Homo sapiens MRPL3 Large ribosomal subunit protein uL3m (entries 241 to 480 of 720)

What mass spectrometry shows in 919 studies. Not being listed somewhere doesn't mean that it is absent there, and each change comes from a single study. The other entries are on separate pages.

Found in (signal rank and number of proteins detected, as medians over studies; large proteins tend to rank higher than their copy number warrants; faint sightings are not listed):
astrocytes (Homo sapiens with Severe acute respiratory syndrome coronavirus 2): #2200 of 5600 (1 study)
TIG-3 cells: #2400 of 6700 (1 study)
patient-derived tumoroids: #2400 of 6600 (1 study)
KM12SM cells: #2400 of 6700 (1 study)
HepaRG cells: #1400 of 2200 (2 studies, 1300 to 1500)
U2OS cells: #2000 of 4800 (20 studies, middle half 1700 to 2700)
DLD-1 cells: #1900 of 4200 (8 studies, middle half 1700 to 2500)
heart left ventricle: #2400 of 6800 (2 studies, 2200 to 2700)
prostate cancer organoids: #2500 of 7100 (1 study)
MDA-MB-415 cells: #1900 of 4000 (1 study)
RD cells (Homo sapiens with Enterovirus A71): #1500 of 2600 (1 study)
PLB-985 cells: #2300 of 5900 (1 study)
colon cancer cells: #2300 of 6100 (1 study)
ERα-CALUX cells: #2000 of 4700 (1 study)
HUVEC: #2400 of 6500 (5 studies, 1900 to 3700)
U251 cells: #2200 of 5400 (3 studies, 2100 to 2800)
patient-derived glioblastoma cells: #1900 of 4100 (1 study)
Merkel cell carcinoma xenograft tumor (Homo sapiens with Mus musculus): #3100 of 11000 (1 study)
WPMY-1 cells: #1700 of 3100 (1 study)
skin tumor: #2400 of 6500 (1 study)
ABC-1 cells: #1700 of 3300 (1 study)
PC-3 cells: #2400 of 6400 (9 studies, middle half 2400 to 2500)
IGROV1 cells: #2200 of 5200 (1 study)
coronary artery smooth muscle cells: #1900 of 4000 (1 study)
A2780 cells: #2600 of 7300 (3 studies, 2400 to 2900)
KURAMOCHI cells: #2100 of 5100 (1 study)
MKN45 cells: #1500 of 2400 (1 study)
pancreatic neuroendocrine neoplasm: #2500 of 7000 (1 study)
LNCaP AI cells: #2500 of 6700 (1 study)
HBLAK cells: #1500 of 2400 (1 study)
HFF-1 cells (Homo sapiens with Human betaherpesvirus 5): #2200 of 5100 (1 study)
A549-ACE2 cells (Homo sapiens with Severe acute respiratory syndrome coronavirus 2): #2300 of 5700 (3 studies, 1200 to 2400)
Hs 578T cells: #2300 of 5600 (2 studies, 2200 to 2400)
synovial membrane: #2500 of 7000 (1 study)
Panc-1 cells: #2500 of 6600 (5 studies, 2200 to 3300)
MOLM-13 cells: #2300 of 5800 (3 studies, 2200 to 2800)
CD4+CCR6+ T cells: #2200 of 5000 (1 study)
HT-1080 cells: #2200 of 5000 (5 studies, 1700 to 3800)
H1975 cells: #1700 of 3000 (1 study)
EA.hy926 cells: #2700 of 7900 (2 studies, 2500 to 3000)
A549-ACE2 cells: #2300 of 5700 (3 studies, 1100 to 2400)
SUM159PT cells: #2300 of 5600 (5 studies, 1300 to 2900)
MEL202 R625G-DEG cells: #2700 of 7900 (1 study)
mammary xenograft tumor (Homo sapiens with Mus musculus): #2800 of 8100 (1 study)
diffuse intrinsic pontine glioma cells: #1800 of 3300 (1 study)
JeKo-1 cells: #2300 of 5500 (1 study)
tumor: #2400 of 6200 (1 study)
cholangiocytes: #2700 of 7500 (1 study)
HPNE cells: #2200 of 4900 (1 study)
MelJuSo cells: #2200 of 5000 (2 studies, 1900 to 2600)
Jurkat cells: #2500 of 6500 (12 studies, middle half 2300 to 3500)
foreskin fibroblasts: #2200 of 5100 (2 studies, 2000 to 2500)
PSN1 cells: #3000 of 8900 (1 study)
kidney tubulointerstitium: #2600 of 6800 (1 study)
MFM223 and MDA-MB-231 cells: #2600 of 6900 (1 study)
iPSC-derived myoblasts: #2400 of 5700 (1 study)
urothelial tumor cells: #1900 of 3700 (1 study)
451Lu cells: #2000 of 4000 (1 study)
HUVEC-CS cells: #2400 of 5900 (1 study)
esophagus: #2500 of 5900 (2 studies, 2200 to 2700)
SK-MEL-2 cells: #2600 of 6600 (1 study)
JSQ-3 cells: #1800 of 3300 (1 study)
endothelial cells: #2100 of 4300 (1 study)
U937 cells: #2400 of 5800 (5 studies, 1600 to 3100)
RCC4 cells: #2600 of 6300 (1 study)
SK-OV-3 cells: #2200 of 4800 (3 studies, 1800 to 2800)
ME-1 cells: #2500 of 5800 (1 study)
U1 cells (Homo sapiens with Human immunodeficiency virus 1): #2600 of 6400 (1 study)
K562 cells: #2500 of 6200 (20 studies, middle half 2000 to 3000)
liver sinusoidal endothelial cells: #2700 of 6800 (1 study)
HepAD38 cells: #2200 of 4400 (1 study)
telencephalic organoids: #2500 of 5900 (1 study)
hepatocytes: #2400 of 5200 (2 studies, 1700 to 3000)
kidney cortex: #2600 of 6200 (1 study)
left ventricle: #2500 of 5600 (4 studies, 1500 to 2900)
K029A cells: #2700 of 6600 (1 study)
iPSC-derived neural cells: #3000 of 8300 (1 study)
OE19 cells: #1900 of 3200 (1 study)
A431/CCKBR cells: #2000 of 3500 (1 study)
neural stem cells: #3000 of 8400 (2 studies, 2800 to 3200)
ovarian carcinoma: #2200 of 4400 (1 study)
lung endothelial cells: #3000 of 8500 (1 study)
EOL-1 cells: #2500 of 5900 (1 study)
HBEC3-KT cells: #2200 of 4600 (1 study)
THP-1 macrophages: #2500 of 5500 (6 studies, 1800 to 3300)
NCI-H838 cells: #1900 of 3100 (1 study)
adipocytes: #1800 of 3000 (1 study)
AMO-1 cells: #2100 of 3900 (2 studies, 1600 to 2600)
mobilized peripheral blood CD34+ cells: #3000 of 8300 (1 study)
Capan-2 cells: #2300 of 4900 (1 study)
A1847 cells: #2200 of 4400 (1 study)
kidney endothelial cells: #3100 of 8500 (1 study)
cardiac organoids: #2400 of 5000 (2 studies, 2000 to 2700)
UMRC-2 cells: #1600 of 2400 (1 study)
coronary artery endothelial cells: #2100 of 3900 (2 studies, 1000 to 3200)
Caki-1 cells: #1900 of 3400 (1 study)
SKOV3-IP1 cells: #2700 of 6300 (1 study)
choroid plexus organoids: #2700 of 6300 (1 study)
MOLT-4 cells: #2500 of 5600 (2 studies, 1600 to 3400)
enteroids: #2700 of 6300 (1 study)
colorectal tumor: #2600 of 6100 (3 studies, 1800 to 3800)
SUP-T1 cells: #1900 of 3100 (1 study)
ACHN cells: #2000 of 3400 (1 study)
RS4;11 cells: #2600 of 5800 (1 study)
AML cells: #2600 of 6000 (3 studies, 1300 to 3200)
iPSC-derived cortical neurons: #2300 of 4600 (1 study)
lung: #3200 of 8800 (3 studies, 2100 to 4900)
COR-L24 cells: #3100 of 8500 (1 study)
liver metastasis: #2800 of 7000 (1 study)
colorectal adenoma: #2400 of 5200 (2 studies, 2400 to 2500)
MDA-MB-231-LM2 cells: #2500 of 5600 (1 study)
QH cells: #2000 of 3500 (1 study)
naive T cells: #2500 of 5400 (1 study)
pancreatic tumor: #2600 of 5700 (2 studies, 420 to 4700)
SK-BR-3 cells: #2600 of 5700 (2 studies, 2000 to 3200)
SD-1 cells: #2600 of 5700 (1 study)
LN-229 cells: #1800 of 2900 (1 study)
iPSC-derived astrocytes: #2800 of 6800 (4 studies, 1300 to 3800)
A-498 cells: #2500 of 5300 (2 studies, 2200 to 2900)
neural progenitor cells: #2900 of 7300 (3 studies, 1500 to 3100)
Ramos cells: #2600 of 5500 (4 studies, 2000 to 2700)
A549 cells (Homo sapiens with Severe acute respiratory syndrome coronavirus 2): #2300 of 4500 (3 studies, 2300 to 2600)
Caki-2 cells: #2000 of 3300 (1 study)
PL45 cells: #1700 of 2500 (1 study)
colorectal cancer organoids: #2700 of 6300 (2 studies, 2300 to 3200)
GAMG cells: #2900 of 7000 (2 studies, 2300 to 3500)
WaGa cells (Homo sapiens with Merkel cell polyomavirus): #2200 of 4200 (1 study)
Kasumi-1 cells: #2300 of 4500 (3 studies, 1700 to 3200)
amniotic fluid cells: #1800 of 2700 (1 study)
brain endothelial cells: #3200 of 8500 (1 study)
skeletal muscle: #2300 of 4400 (4 studies, 1800 to 2800)
SIG-M5 cells: #2700 of 5800 (1 study)
SKM-1 cells: #2700 of 6000 (1 study)
bronchial epithelial cells: #2400 of 4600 (2 studies, 2200 to 2500)
2102Ep cells: #2000 of 3200 (1 study)
KGN cells: #2200 of 4100 (1 study)
right ventricle myocardium: #1800 of 2600 (1 study)
urothelial cells (Homo sapiens with BK polyomavirus): #3000 of 7500 (1 study)
KG-1 cells: #2700 of 6000 (1 study)
MM6 cells: #2700 of 5900 (1 study)
AGS cells: #2500 of 5300 (3 studies, 2400 to 2900)
bronchial epithelial cells (Homo sapiens with Severe acute respiratory syndrome coronavirus 2): #2600 of 5400 (1 study)
dermal fibroblasts: #2600 of 5700 (7 studies, 2000 to 5000)
breast tumor: #2700 of 5700 (2 studies, 2600 to 2700)
cancer-associated fibroblasts: #2900 of 6700 (2 studies, 1600 to 4100)
soleus muscle: #2100 of 3600 (1 study)
endothelial colony forming cells: #3200 of 8300 (1 study)
liver spheroids: #2700 of 5900 (1 study)
92-1 cells: #1900 of 2900 (1 study)
blood outgrowth endothelial cells: #3200 of 8300 (1 study)
hepatic stellate cells: #2800 of 6400 (1 study)
H1944 cells: #1800 of 2700 (1 study)
metastatic pancreatic ductal adenocarcinoma tumor: #3000 of 7000 (1 study)
OVCAR-8 cells: #2800 of 6300 (2 studies, 2400 to 3200)
OE33 cells: #2400 of 4600 (2 studies, 2200 to 2600)
Panc 10.05 cells: #2600 of 5500 (1 study)
jejunal enterocytes: #2800 of 6200 (1 study)
leukemic stem/progenitor cells: #3200 of 7800 (1 study)
cerebral organoids: #2700 of 5700 (6 studies, 1300 to 4800)
THP-1 macrophages (Homo sapiens with Vaccinia virus): #3000 of 7200 (1 study)
CCRF-CEM cells: #2200 of 3600 (1 study)
peripheral blood leukemia cells: #2700 of 5600 (3 studies, 1600 to 3700)
TEX cells: #3000 of 6800 (1 study)
bronchial epithelial cells (Homo sapiens with Severe acute respiratory syndrome-related coronavirus): #2700 of 5400 (1 study)
VL-17A cells: #2800 of 6100 (1 study)
glioblastoma primary cells: #2000 of 3200 (1 study)
HMC3 cells: #3300 of 8100 (2 studies, 3000 to 3500)
mesangial cells: #3000 of 6800 (1 study)
HCT-15 cells: #2700 of 5400 (1 study)
microglia: #3100 of 7200 (1 study)
HFFF-TERT fibroblasts (Homo sapiens with Vaccinia virus): #3000 of 6900 (2 studies, 2800 to 3200)
urothelial tumoroids: #2200 of 3800 (1 study)
RPTEC/TERT1 cells: #2300 of 4000 (1 study)
colon: #2500 of 4600 (4 studies, 1700 to 3000)
trophectoderm-like cells: #3400 of 8600 (1 study)
SW1990 cells: #3000 of 7000 (1 study)
AC16 cells: #2900 of 6500 (2 studies, 2700 to 3100)
urothelial cells: #3200 of 7500 (1 study)
SCC13 cells: #2400 of 4400 (1 study)
lung tumor: #3000 of 6600 (3 studies, 2400 to 3500)
CaOV3 cells: #2600 of 5000 (1 study)
PeTa cells: #2300 of 3700 (1 study)
DKFZ-BT40 cells: #2800 of 5600 (1 study)
HFFF-TERT fibroblasts: #3100 of 6900 (2 studies, 2900 to 3300)
Flp-In 293 cells: #3300 of 7700 (1 study)
NB4 cells: #2900 of 6000 (1 study)
prefrontal cortex: #3500 of 8500 (1 study)
peripheral blood AML blasts: #2800 of 5500 (1 study)
liver endothelial cells: #3400 of 8400 (1 study)
aortic endothelial cells: #2900 of 6100 (2 studies, 2500 to 3400)
ARPE-19 cells: #3100 of 6600 (2 studies, 3000 to 3100)
intestinal epithelial cell monolayers: #2800 of 5500 (1 study)
CD8+ CAR-T cells: #3000 of 6400 (1 study)
AC16 cells (Homo sapiens with Severe acute respiratory syndrome coronavirus 2): #2500 of 4400 (1 study)
medulloblastoma tumor: #3500 of 8300 (1 study)
MOLT-16 cells: #2200 of 3400 (1 study)
A375R cells: #2900 of 5600 (1 study)
colon mucosa: #2400 of 4100 (2 studies, 1900 to 2900)
urinary bladder: #2600 of 4600 (1 study)
HPAC cells: #3000 of 6100 (1 study)
brain microvascular endothelial cells: #2700 of 5100 (4 studies, 2600 to 2900)
KARPAS-45 cells: #2200 of 3400 (1 study)
liver: #2800 of 5100 (9 studies, middle half 2100 to 3400)
pancreatic islets: #2900 of 5800 (2 studies, 2800 to 3000)
low-grade serous ovarian cancer cells: #2200 of 3400 (1 study)
ML-2 cells: #2900 of 5800 (1 study)
NCI-H1568 cells: #3300 of 7200 (1 study)
pancreatic stellate cells: #2500 of 4200 (1 study)
dermal lymphatic endothelial cells: #2600 of 4600 (1 study)
SeAx cells: #2300 of 3500 (1 study)
skin organoid epidermis: #3300 of 7100 (1 study)
double-positive cells: #3000 of 5800 (1 study)
HFFF-TERT fibroblasts (Homo sapiens with Human betaherpesvirus 5): #3300 of 7000 (2 studies, 3100 to 3500)
KG-1a cells: #3000 of 6000 (1 study)
umbilical vein endothelial cells: #3000 of 5900 (3 studies, 2600 to 3300)
P12-ICHIKAWA cells: #2300 of 3300 (1 study)
NCI-H292 cells: #3000 of 6000 (1 study)
SQ20B cells: #2200 of 3200 (1 study)
memory T cells: #2900 of 5500 (1 study)
DKFZ-BT66 cells: #3000 of 5700 (1 study)
QBI-293 cells: #3300 of 7000 (1 study)
SiHa cells (Homo sapiens with Human papillomavirus type 16): #2500 of 3900 (1 study)
OCI-AML5 cells: #3000 of 5900 (1 study)
colon organoids: #2900 of 5400 (2 studies, 2200 to 3600)
iPSC-derived midbrain dopaminergic neurons: #3300 of 6800 (2 studies, 2900 to 3700)
renal proximal tubular epithelial cells (Homo sapiens with BK polyomavirus): #3500 of 7500 (1 study)
BJ-5ta cells: #3200 of 6400 (1 study)
PEER cells: #2300 of 3400 (1 study)
cardiac endothelial cells: #3700 of 8400 (1 study)
LP-1 cells: #3600 of 8100 (1 study)
intracellular in epithelial cells (Pseudomonas aeruginosa with Homo sapiens): #2600 of 4200 (1 study)
dermal microvascular endothelial cells: #3300 of 6700 (2 studies, 2700 to 3800)
anterior lens capsule: #3000 of 5500 (1 study)
Huh7 xenograft tumor (Homo sapiens with Mus musculus): #2700 of 4400 (1 study)
renal proximal tubular epithelial cells: #3500 of 7500 (1 study)
skin: #2800 of 5000 (2 studies, 2700 to 2900)
PL-21 cells: #3100 of 5700 (1 study)
CD34+ hematopoietic stem/progenitor cells: #3400 of 7000 (1 study)
induced neurons: #3500 of 7600 (3 studies, 1800 to 4200)
CD4+ CAR-T cells: #2900 of 5100 (1 study)